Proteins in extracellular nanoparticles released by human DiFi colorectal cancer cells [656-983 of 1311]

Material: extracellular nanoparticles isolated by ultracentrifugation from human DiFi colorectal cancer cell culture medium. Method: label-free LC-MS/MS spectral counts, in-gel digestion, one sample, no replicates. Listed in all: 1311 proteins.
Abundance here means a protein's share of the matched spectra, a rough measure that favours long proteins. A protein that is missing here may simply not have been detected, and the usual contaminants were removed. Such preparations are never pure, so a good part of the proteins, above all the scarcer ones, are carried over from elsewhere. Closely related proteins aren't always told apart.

gene_name,protein_name,share (%),annotated_in
CAPNS1,Calpain small subunit 1,0.032,cytoplasm and cell membrane
EIF4E,Eukaryotic translation initiation factor 4E,0.032,cytoplasm and p-body
EZR,Ezrin,0.032,apical cell membrane and cell projection
RPL10,Large ribosomal subunit protein uL16,0.032,cytoplasm
PCSK6,Proprotein convertase subtilisin/kexin type 6,0.032,secreted and endoplasmic reticulum
LIPA,Lysosomal acid lipase/cholesteryl ester hydrolase,0.032,lysosome
KPNA2,Importin subunit alpha-1,0.032,cytoplasm and nucleus
ARF1,ADP-ribosylation factor 1,0.032,Golgi and synapse
MUC13,Mucin-13,0.032,cell membrane and apical cell membrane
NANS,N-acetylneuraminate-9-phosphate synthase,0.032,
ENGASE,Cytosolic endo-beta-N-acetylglucosaminidase,0.032,cytoplasm and cytosol
CPNE1,Copine-1,0.032,nucleus and cytoplasm
HLA-C,"HLA class I histocompatibility antigen, C alpha chain",0.032,cell membrane and endoplasmic reticulum
TRIM25,E3 ubiquitin/ISG15 ligase TRIM25,0.032,cytoplasm and stress granule
CAPZA1,F-actin-capping protein subunit alpha-1,0.032,cytoplasm and cytoskeleton
HS6ST2,Heparan-sulfate 6-O-sulfotransferase 2,0.032,membrane
MANBA,Beta-mannosidase,0.032,lysosome
ATP1A1,Sodium/potassium-transporting ATPase subunit alpha-1,0.032,cell membrane and basolateral cell membrane
PCCA,"Propionyl-CoA carboxylase alpha chain, mitochondrial",0.032,mitochondrion
FUCA2,Plasma alpha-L-fucosidase,0.032,secreted
TBL1XR1,F-box-like/WD repeat-containing protein TBL1XR1,0.032,nucleus
BIRC6,Dual E2 ubiquitin-conjugating enzyme/E3 ubiquitin-protein ligase BIRC6,0.032,Golgi and endosome
PGP,Glycerol-3-phosphate phosphatase,0.032,
KRT20,"Keratin, type I cytoskeletal 20",0.032,cytoplasm
ATP6AP2,Renin receptor,0.032,endoplasmic reticulum and lysosome
RPL35A,Large ribosomal subunit protein eL33,0.032,cytoplasm
OSBP,Oxysterol-binding protein 1,0.032,cytoplasm and cytosol
EEF1B2,Elongation factor 1-beta,0.032,
ATP5F1A,"ATP synthase F(1) complex subunit alpha, mitochondrial",0.032,mitochondrion and cell membrane
GRN,Progranulin,0.032,secreted and lysosome
PSMD8,26S proteasome non-ATPase regulatory subunit 8,0.032,
COPS5,COP9 signalosome complex subunit 5,0.032,cytoplasm and cytosol
CTPS2,CTP synthase 2,0.032,
MSH2,DNA mismatch repair protein Msh2,0.032,nucleus and chromosome
LSS,Lanosterol synthase,0.032,endoplasmic reticulum
GFUS,GDP-L-fucose synthase,0.032,
ILF3,Interleukin enhancer-binding factor 3,0.032,nucleus and nucleolus
RAB1A,Ras-related protein Rab-1A,0.032,Golgi and endoplasmic reticulum
SNRPD2,Small nuclear ribonucleoprotein Sm D2,0.032,cytoplasm and cytosol
ST6GAL1,"Beta-galactoside alpha-2,6-sialyltransferase 1",0.032,Golgi and secreted
LAMB3,Laminin subunit beta-3,0.032,secreted and extracellular space
RPS15A,Small ribosomal subunit protein uS8,0.032,cytoplasm and nucleus
DNM2,Dynamin-2,0.032,cytoplasm and cytoskeleton
ADK,Adenosine kinase,0.032,nucleus and cytoplasm
NAE1,NEDD8-activating enzyme E1 regulatory subunit,0.032,cell membrane
INF2,Inverted formin-2,0.032,cytoplasm and perinuclear region
NUP188,Nucleoporin NUP188,0.032,nucleus and nuclear pore complex
HIBCH,"3-hydroxyisobutyryl-CoA hydrolase, mitochondrial",0.032,mitochondrion
SLC44A1,Choline transporter-like protein 1,0.032,cell membrane and mitochondrion
ATP6V1B2,"V-type proton ATPase subunit B, brain isoform",0.028,apical cell membrane and melanosome
ACP3,Prostatic acid phosphatase,0.028,secreted and cell membrane
GSTP1,Glutathione S-transferase P,0.028,cytoplasm and mitochondrion
PCID2,PCI domain-containing protein 2,0.028,cytoplasm and nucleus
SCYL2,SCY1-like protein 2,0.028,cytoplasmic vesicle and clathrin-coated vesicle
DDX6,Probable ATP-dependent RNA helicase DDX6,0.028,cytoplasm and p-body
DLST,"Dihydrolipoyllysine-residue succinyltransferase component of 2-oxoglutarate dehydrogenase complex, mitochondrial",0.028,mitochondrion and nucleus
JAG1,Protein jagged-1,0.028,membrane and cell membrane
NAGLU,Alpha-N-acetylglucosaminidase,0.028,lysosome
COMT,Catechol O-methyltransferase,0.028,cytoplasm and cell membrane
FDPS,Farnesyl pyrophosphate synthase,0.028,cytoplasm
COPS8,COP9 signalosome complex subunit 8,0.028,cytoplasm and nucleus
COPS7B,COP9 signalosome complex subunit 7b,0.028,cytoplasm and nucleus
OSGEP,tRNA N6-adenosine threonylcarbamoyltransferase,0.028,cytoplasm and nucleus
COPS7A,COP9 signalosome complex subunit 7a,0.028,cytoplasm and nucleus
CD63,CD63 antigen,0.028,cell membrane and lysosome
RAB5C,Ras-related protein Rab-5C,0.028,cell membrane and early endosome membrane
RPS27,Small ribosomal subunit protein eS27,0.028,cytoplasm and nucleus
ST14,Suppressor of tumorigenicity 14 protein,0.028,membrane
SEH1L,Nucleoporin SEH1,0.028,chromosome and centromere
DDB2,DNA damage-binding protein 2,0.028,nucleus and chromosome
ARRDC1,Arrestin domain-containing protein 1,0.028,cell membrane
ABI1,Abl interactor 1,0.028,cytoplasm and nucleus
COPS6,COP9 signalosome complex subunit 6,0.028,nucleus and cytoplasm
RPLP2,Large ribosomal subunit protein P2,0.028,
PDE12,"2',5'-phosphodiesterase 12",0.028,mitochondrion
SMU1,WD40 repeat-containing protein SMU1,0.028,cytoplasm and nucleus
DYNC1I2,Cytoplasmic dynein 1 intermediate chain 2,0.028,cytoplasm and cytoskeleton
YBX1,Y-box-binding protein 1,0.028,cytoplasm and nucleus
RPS7,Small ribosomal subunit protein eS7,0.028,cytoplasm and cytoskeleton
CEACAM5,Cell adhesion molecule CEACAM5,0.028,cell membrane and apical cell membrane
NT5E,5'-nucleotidase,0.028,cell membrane
PPA2,"Inorganic pyrophosphatase 2, mitochondrial",0.028,mitochondrion
ECH1,"Delta(3,5)-Delta(2,4)-dienoyl-CoA isomerase, mitochondrial",0.028,mitochondrion and peroxisome
SEC13,Protein SEC13 homolog,0.028,cytoplasmic vesicle and copii-coated vesicle membrane
HMGCS2,"Hydroxymethylglutaryl-CoA synthase, mitochondrial",0.028,mitochondrion
ARCN1,Coatomer subunit delta,0.028,cytoplasm and Golgi
RANGAP1,Ran GTPase-activating protein 1,0.028,cytoplasm and nucleus
SNRPB,Small nuclear ribonucleoprotein-associated proteins B and B',0.028,cytoplasm and cytosol
POLR3A,DNA-directed RNA polymerase III subunit RPC1,0.028,nucleus and cytoplasm
RNH1,Ribonuclease inhibitor,0.028,cytoplasm and nucleus
PCCB,"Propionyl-CoA carboxylase beta chain, mitochondrial",0.028,mitochondrion
AKR7A3,Aldo-keto reductase family 7 member A3,0.028,cytoplasm
LYPLA1,Acyl-protein thioesterase 1,0.028,cytoplasm and cell membrane
LRP6,Low-density lipoprotein receptor-related protein 6,0.028,cell membrane and endoplasmic reticulum
SPINT1,Kunitz-type protease inhibitor 1,0.028,secreted and cytoplasm
PPM1G,Protein phosphatase 1G,0.028,cytoplasm and membrane
CASK,Peripheral plasma membrane protein CASK,0.028,nucleus and cytoplasm
HAT1,Histone acetyltransferase type B catalytic subunit,0.028,nucleus and mitochondrion
AP3B1,AP-3 complex subunit beta-1,0.028,cytoplasmic vesicle and clathrin-coated vesicle membrane
ERP44,Endoplasmic reticulum resident protein 44,0.028,endoplasmic reticulum
PFKP,"ATP-dependent 6-phosphofructokinase, platelet type",0.028,cytoplasm
PAPSS2,Bifunctional 3'-phosphoadenosine 5'-phosphosulfate synthase 2,0.028,
RAE1,mRNA export factor RAE1,0.028,cytoplasm and nucleus
PMPCA,Mitochondrial-processing peptidase subunit alpha,0.028,mitochondrion
MTAP,S-methyl-5'-thioadenosine phosphorylase,0.028,cytoplasm and nucleus
CCAR1,Cell division cycle and apoptosis regulator protein 1,0.028,cytoplasm and perinuclear region
TXNRD1,"Thioredoxin reductase 1, cytoplasmic",0.028,cytoplasm and nucleus
SMARCD2,SWI/SNF-related matrix-associated actin-dependent regulator of chromatin subfamily D member 2,0.028,nucleus
ACO2,"Aconitate hydratase, mitochondrial",0.028,mitochondrion
HTATIP2,Protein HTATIP2,0.028,cytoplasm
UBA3,NEDD8-activating enzyme E1 catalytic subunit,0.028,
ABCF1,ATP-binding cassette sub-family F member 1,0.028,cytoplasm and nucleus
CLPB,Mitochondrial disaggregase,0.028,mitochondrion
EIF3K,Eukaryotic translation initiation factor 3 subunit K,0.028,nucleus and cytoplasm
DDX23,Probable ATP-dependent RNA helicase DDX23,0.028,nucleus and chromosome
AACS,Acetoacetyl-CoA synthetase,0.028,cytoplasm and cytosol
COPS3,COP9 signalosome complex subunit 3,0.028,cytoplasm and nucleus
MEMO1,Protein MEMO1,0.028,
SBDS,Ribosome maturation protein SBDS,0.028,cytoplasm and nucleus
RABGAP1,Rab GTPase-activating protein 1,0.028,cytoplasm and cytosol
SFN,14-3-3 protein sigma,0.028,cytoplasm and nucleus
SYNCRIP,Heterogeneous nuclear ribonucleoprotein Q,0.028,cytoplasm and microsome
DDX46,Probable ATP-dependent RNA helicase DDX46,0.028,nucleus and cajal body
MAN2B1,Lysosomal alpha-mannosidase,0.028,lysosome
ATG7,Ubiquitin-like modifier-activating enzyme ATG7,0.024,cytoplasm and preautophagosomal structure
PYCR1,"Pyrroline-5-carboxylate reductase 1, mitochondrial",0.024,mitochondrion
PSMB9,Proteasome subunit beta type-9,0.024,cytoplasm and nucleus
DCK,Deoxycytidine kinase,0.024,nucleus
SHMT1,"Serine hydroxymethyltransferase, cytosolic",0.024,cytoplasm
DIAPH2,Protein diaphanous homolog 2,0.024,cytoplasm and cytosol
TXNL1,Thioredoxin-like protein 1,0.024,cytoplasm and nucleus
CLDN3,Claudin-3,0.024,cell junction and tight junction
GSK3A,Glycogen synthase kinase-3 alpha,0.024,
GNPDA1,Glucosamine-6-phosphate deaminase 1,0.024,cytoplasm
EIF5A,Eukaryotic translation initiation factor 5A-1,0.024,cytoplasm and nucleus
POLR2H,"DNA-directed RNA polymerases I, II, and III subunit RPABC3",0.024,nucleus and nucleolus
SUB1,Activated RNA polymerase II transcriptional coactivator p15,0.024,nucleus
ACTBL2,Beta-actin-like protein 2,0.024,cytoplasm and cytoskeleton
H2AZ1,Histone H2A.Z,0.024,nucleus and chromosome
RPL17,Large ribosomal subunit protein uL22,0.024,cytoplasm
RPS20,Small ribosomal subunit protein uS10,0.024,cytoplasm
DYNLL1,"Dynein light chain 1, cytoplasmic",0.024,cytoplasm and cytoskeleton
TTYH3,Protein tweety homolog 3,0.024,cell membrane
H3-7,Histone H3-7,0.024,nucleus and chromosome
AP2S1,AP-2 complex subunit sigma,0.024,cell membrane and membrane
H2AX,Histone H2AX,0.024,nucleus and chromosome
FARSA,Phenylalanine--tRNA ligase alpha subunit,0.024,cytoplasm
TES,Testin,0.024,cytoplasm and cell junction
ADD3,Gamma-adducin,0.024,cytoplasm and cytoskeleton
NIF3L1,NIF3-like protein 1,0.024,cytoplasm and nucleus
MMS19,MMS19 nucleotide excision repair protein homolog,0.024,nucleus and cytoplasm
EFL1,Elongation factor-like GTPase 1,0.024,
QPCT,Glutaminyl-peptide cyclotransferase,0.024,secreted
ELOC,Elongin-C,0.024,nucleus
THOC5,THO complex subunit 5,0.024,nucleus and cytoplasm
CSTF3,Cleavage stimulation factor subunit 3,0.024,nucleus
SSBP1,"Single-stranded DNA-binding protein, mitochondrial",0.024,mitochondrion
PRKAG1,5'-AMP-activated protein kinase subunit gamma-1,0.024,
ATP6V1H,V-type proton ATPase subunit H,0.024,cytoplasmic vesicle and clathrin-coated vesicle membrane
NCAPG,Condensin complex subunit 3,0.024,nucleus and cytoplasm
LIPG,Endothelial lipase,0.024,secreted
SLC16A1,Monocarboxylate transporter 1,0.024,cell membrane and basolateral cell membrane
SYK,Tyrosine-protein kinase SYK,0.024,cell membrane and cytoplasm
NAA10,N-alpha-acetyltransferase 10,0.024,cytoplasm and nucleus
SBNO1,Protein strawberry notch homolog 1,0.024,nucleus
SDHA,"Succinate dehydrogenase [ubiquinone] flavoprotein subunit, mitochondrial",0.024,mitochondrion
PTBP1,Polypyrimidine tract-binding protein 1,0.024,nucleus
RPL13,Large ribosomal subunit protein eL13,0.024,cytoplasm
MMP11,Stromelysin-3,0.024,secreted and extracellular space
POLR2E,"DNA-directed RNA polymerases I, II, and III subunit RPABC1",0.024,nucleus and nucleolus
PTPN1,Tyrosine-protein phosphatase non-receptor type 1,0.024,endoplasmic reticulum
FBP1,"Fructose-1,6-bisphosphatase 1",0.024,
SLC3A2,Amino acid transporter heavy chain SLC3A2,0.024,apical cell membrane and cell membrane
SMARCA5,SWI/SNF-related matrix-associated actin-dependent regulator of chromatin subfamily A member 5,0.024,nucleus and chromosome
OGT,UDP-N-acetylglucosamine--peptide N-acetylglucosaminyltransferase 110 kDa subunit,0.024,nucleus and cytoplasm
DDX5,Probable ATP-dependent RNA helicase DDX5,0.024,nucleus and nucleolus
HDAC1,Histone deacetylase 1,0.024,nucleus
DSTN,Destrin,0.024,
HMGCS1,"Hydroxymethylglutaryl-CoA synthase, cytoplasmic",0.024,cytoplasm
MTA1,Metastasis-associated protein MTA1,0.024,nucleus and cytoplasm
GMPPB,Mannose-1-phosphate guanylyltransferase catalytic subunit beta,0.024,cytoplasm
CAMK2D,Calcium/calmodulin-dependent protein kinase type II subunit delta,0.024,cell membrane and sarcolemma
ARPC1A,Actin-related protein 2/3 complex subunit 1A,0.024,cytoplasm and cytoskeleton
HNRNPM,Heterogeneous nuclear ribonucleoprotein M,0.024,nucleus and nucleolus
ETFB,Electron transfer flavoprotein subunit beta,0.024,mitochondrion
CTBP2,C-terminal-binding protein 2,0.024,nucleus and synapse
DCTN1,Dynactin subunit 1,0.024,cytoplasm and cytoskeleton
STARD10,START domain-containing protein 10,0.024,cell projection and cilium
ACOT9,"Acyl-coenzyme A thioesterase 9, mitochondrial",0.024,mitochondrion
GDA,Guanine deaminase,0.024,
ATXN10,Ataxin-10,0.024,cytoplasm and perinuclear region
GPHN,Gephyrin,0.024,postsynaptic cell membrane and cell membrane
WDR11,WD repeat-containing protein 11,0.024,cytoplasm and cytoskeleton
PBDC1,Protein PBDC1,0.024,
MRI1,Methylthioribose-1-phosphate isomerase,0.024,nucleus and cytoplasm
DOCK7,Dedicator of cytokinesis protein 7,0.024,cell projection and axon
ITCH,E3 ubiquitin-protein ligase Itchy homolog,0.024,cell membrane and cytoplasm
TRMT61A,tRNA (adenine(58)-N(1))-methyltransferase catalytic subunit TRMT61A,0.024,nucleus
ACOT11,Acyl-coenzyme A thioesterase 11,0.024,mitochondrion and cytoplasm
CANT1,Soluble calcium-activated nucleotidase 1,0.024,endoplasmic reticulum and Golgi
ESRP1,Epithelial splicing regulatory protein 1,0.024,nucleus
PPP4R3A,Serine/threonine-protein phosphatase 4 regulatory subunit 3A,0.024,cytoplasm and cytoskeleton
STXBP2,Syntaxin-binding protein 2,0.024,
SLC1A5,Neutral amino acid transporter B(0),0.024,cell membrane and melanosome
ABRAXAS2,BRISC complex subunit Abraxas 2,0.024,cytoplasm and nucleus
GAPVD1,GTPase-activating protein and VPS9 domain-containing protein 1,0.024,membrane and endosome
KLC4,Kinesin light chain 4,0.024,cytoplasm and cytoskeleton
ALDOC,Fructose-bisphosphate aldolase C,0.02,
SEPTIN8,Septin-8,0.02,cytoplasm and cytoskeleton
HLA-A,"HLA class I histocompatibility antigen, A alpha chain",0.02,cell membrane and endoplasmic reticulum
RAB10,Ras-related protein Rab-10,0.02,cytoplasmic vesicle membrane and Golgi
TUBA4A,Tubulin alpha-4A chain,0.02,cytoplasm and cytoskeleton
PCSK5,Proprotein convertase subtilisin/kexin type 5,0.02,secreted and endomembrane system
SSB,Lupus La protein,0.02,nucleus
ARID1A,AT-rich interactive domain-containing protein 1A,0.02,nucleus
RTN3,Reticulon-3,0.02,endoplasmic reticulum and Golgi
DDX19A,ATP-dependent RNA helicase DDX19A,0.02,cytoplasm and nucleus
SEC23IP,SEC23-interacting protein,0.02,cytoplasmic vesicle and copii-coated vesicle membrane
MACF1,"Microtubule-actin cross-linking factor 1, isoforms 1/2/3/4/5",0.02,cytoplasm and cytoskeleton
G3BP2,Ras GTPase-activating protein-binding protein 2,0.02,cytoplasm and stress granule
PALD1,Paladin,0.02,cytoplasm and cytosol
AGO2,Protein argonaute-2,0.02,cytoplasm and p-body
GTF3C4,General transcription factor 3C polypeptide 4,0.02,nucleus
IPO11,Importin-11,0.02,cytoplasm and nucleus
TRMT1,tRNA (guanine(26)-N(2))-dimethyltransferase,0.02,mitochondrion and nucleus
ETFA,"Electron transfer flavoprotein subunit alpha, mitochondrial",0.02,mitochondrion
ECHDC1,Ethylmalonyl-CoA decarboxylase,0.02,cytoplasm and cytosol
ACSS2,"Acetyl-coenzyme A synthetase, cytoplasmic",0.02,cytoplasm and cytosol
HMGB1,High mobility group protein B1,0.02,nucleus and chromosome
WDR77,Methylosome protein WDR77,0.02,nucleus and cytoplasm
CD44,CD44 antigen,0.02,cell membrane and cell projection
ITM2B,Integral membrane protein 2B,0.02,Golgi and cell membrane
WDR26,WD repeat-containing protein 26,0.02,cytoplasm and nucleus
CACYBP,Calcyclin-binding protein,0.02,nucleus and cytoplasm
RRBP1,Ribosome-binding protein 1,0.02,endoplasmic reticulum
NXF1,Nuclear RNA export factor 1,0.02,nucleus and nucleoplasm
SLC39A10,Zinc transporter ZIP10,0.02,cell membrane and apical cell membrane
STK24,Serine/threonine-protein kinase 24,0.02,cytoplasm and nucleus
ADAM17,Disintegrin and metalloproteinase domain-containing protein 17,0.02,cell membrane
FBL,rRNA 2'-O-methyltransferase fibrillarin,0.02,nucleus and nucleolus
RPS13,Small ribosomal subunit protein uS15,0.02,cytoplasm and nucleus
RPS12,Small ribosomal subunit protein eS12,0.02,cytoplasm and nucleus
ACP1,Low molecular weight phosphotyrosine protein phosphatase,0.02,cytoplasm
H3-3A,Histone H3.3,0.02,nucleus and chromosome
TUBA1C,Tubulin alpha-1C chain,0.02,cytoplasm and cytoskeleton
DCTPP1,dCTP pyrophosphatase 1,0.02,mitochondrion and nucleus
HEATR1,HEAT repeat-containing protein 1,0.02,nucleus and nucleolus
GOLPH3,Golgi phosphoprotein 3,0.02,Golgi and mitochondrion
SLC29A1,Equilibrative nucleoside transporter 1,0.02,basolateral cell membrane and apical cell membrane
SMARCE1,SWI/SNF-related matrix-associated actin-dependent regulator of chromatin subfamily E member 1,0.02,nucleus
IPO4,Importin-4,0.02,cytoplasm and nucleus
LSR,Lipolysis-stimulated lipoprotein receptor,0.02,cell membrane and cell junction
LRRFIP1,Leucine-rich repeat flightless-interacting protein 1,0.02,nucleus and cytoplasm
UAP1,UDP-N-acetylhexosamine pyrophosphorylase,0.02,cytoplasm and cytosol
PPP1R7,Protein phosphatase 1 regulatory subunit 7,0.02,nucleus
SF3A2,Splicing factor 3A subunit 2,0.02,nucleus
USP10,Ubiquitin carboxyl-terminal hydrolase 10,0.02,cytoplasm and nucleus
PPP2R2A,Serine/threonine-protein phosphatase 2A 55 kDa regulatory subunit B alpha isoform,0.02,
RAC1,Ras-related C3 botulinum toxin substrate 1,0.02,cell membrane and melanosome
KPNA1,Importin subunit alpha-5,0.02,cytoplasm and nucleus
TUFM,"Elongation factor Tu, mitochondrial",0.02,mitochondrion
BRCC3,Lys-63-specific deubiquitinase BRCC36,0.02,nucleus and cytoplasm
CMPK1,UMP-CMP kinase,0.02,nucleus and cytoplasm
NOL11,Nucleolar protein 11,0.02,nucleus and nucleolus
POLA1,DNA polymerase alpha catalytic subunit,0.02,nucleus and cytoplasm
RAB3GAP2,Rab3 GTPase-activating protein non-catalytic subunit,0.02,cytoplasm and endoplasmic reticulum
RO60,RNA-binding protein RO60,0.02,cytoplasm
NID1,Nidogen-1,0.02,secreted and extracellular space
LIG1,DNA ligase 1,0.02,nucleus
PLCG1,"1-phosphatidylinositol 4,5-bisphosphate phosphodiesterase gamma-1",0.02,cell projection and lamellipodium
TRIM21,E3 ubiquitin-protein ligase TRIM21,0.02,cytoplasm and cytoplasmic vesicle
SPR,Sepiapterin reductase,0.02,cytoplasm
CPOX,"Oxygen-dependent coproporphyrinogen-III oxidase, mitochondrial",0.02,mitochondrion
BAG6,Large proline-rich protein BAG6,0.02,cytoplasm and cytosol
RPL28,Large ribosomal subunit protein eL28,0.02,cytoplasm
CARS1,"Cysteine--tRNA ligase, cytoplasmic",0.02,cytoplasm
HSD17B4,Peroxisomal multifunctional enzyme type 2,0.02,peroxisome
NUP98,Nuclear pore complex protein Nup98-Nup96,0.02,nucleus and nuclear pore complex
UBE2M,NEDD8-conjugating enzyme Ubc12,0.02,
HSPE1,"10 kDa heat shock protein, mitochondrial",0.02,mitochondrion
RPS14,Small ribosomal subunit protein uS11,0.02,cytoplasm and nucleus
RPS6,Small ribosomal subunit protein eS6,0.02,cytoplasm and nucleus
TPR,Nucleoprotein TPR,0.02,nucleus and nuclear pore complex
PARP1,Poly [ADP-ribose] polymerase 1,0.02,chromosome and nucleus
RPL30,Large ribosomal subunit protein eL30,0.02,cytoplasm
CLTA,Clathrin light chain A,0.02,cytoplasmic vesicle membrane and membrane
CLU,Clusterin,0.02,secreted and cytoplasm
SULT2B1,Sulfotransferase 2B1,0.02,cytoplasm and cytosol
SUPT5H,Transcription elongation factor SPT5,0.02,nucleus
TRIM24,Transcription intermediary factor 1-alpha,0.02,nucleus and cytoplasm
INPP4B,Inositol polyphosphate 4-phosphatase type II,0.02,
PRPF4,U4/U6 small nuclear ribonucleoprotein Prp4,0.02,nucleus
SYNGR2,Synaptogyrin-2,0.02,cytoplasmic vesicle membrane and cytoplasmic vesicle
MYO1B,Unconventional myosin-Ib,0.02,
RRP9,U3 small nucleolar RNA-interacting protein 2,0.02,nucleus and nucleolus
UFL1,E3 UFM1-protein ligase 1,0.02,endoplasmic reticulum and cytoplasm
GLS,"Glutaminase kidney isoform, mitochondrial",0.02,mitochondrion and cytoplasm
ANAPC1,Anaphase-promoting complex subunit 1,0.02,
AIFM1,"Apoptosis-inducing factor 1, mitochondrial",0.02,mitochondrion and cytoplasm
CDK1,Cyclin-dependent kinase 1,0.02,nucleus and cytoplasm
ACAA1,"3-ketoacyl-CoA thiolase, peroxisomal",0.02,peroxisome
RAP1A,Ras-related protein Rap-1A,0.02,cell membrane and cytoplasm
AHSA1,Activator of 90 kDa heat shock protein ATPase homolog 1,0.02,cytoplasm and cytosol
RPP30,Ribonuclease P protein subunit p30,0.02,nucleus and nucleolus
WDFY1,WD repeat and FYVE domain-containing protein 1,0.02,early endosome
SHKBP1,SH3KBP1-binding protein 1,0.02,lysosome
NELFB,Negative elongation factor B,0.02,nucleus
PSPC1,Paraspeckle component 1,0.02,nucleus and nucleolus
CTNNBL1,Beta-catenin-like protein 1,0.02,nucleus and cytoplasm
GNPNAT1,Glucosamine 6-phosphate N-acetyltransferase,0.02,Golgi and endosome membrane
HDLBP,Vigilin,0.02,cytoplasm and nucleus
PGM2,Phosphopentomutase,0.02,cytoplasm and cytosol
GMPPA,Mannose-1-phosphate guanylyltransferase regulatory subunit alpha,0.02,cytoplasm
FBXL18,F-box/LRR-repeat protein 18,0.02,
SMG1,Serine/threonine-protein kinase SMG1,0.02,nucleus and cytoplasm
NIBAN2,Protein Niban 2,0.02,cytoplasm and cytosol
TBCB,Tubulin-folding cofactor B,0.02,cytoplasm and cytoskeleton
PFDN5,Prefoldin subunit 5,0.02,nucleus and cytoplasm
NUP85,Nuclear pore complex protein Nup85,0.02,nucleus and nuclear pore complex
ACAT2,"Acetyl-CoA acetyltransferase, cytosolic",0.02,cytoplasm and cytosol
TSPAN14,Tetraspanin-14,0.02,cell membrane
ITPA,Inosine triphosphate pyrophosphatase,0.02,cytoplasm
EIF2B5,Translation initiation factor eIF2B subunit epsilon,0.02,cytoplasm and cytosol
ATL3,Atlastin-3,0.02,endoplasmic reticulum
THOC6,THO complex subunit 6,0.02,nucleus
GALE,UDP-glucose 4-epimerase,0.02,
BLMH,Bleomycin hydrolase,0.02,cytoplasm and cytoplasmic granule
SEMA5A,Semaphorin-5A,0.02,membrane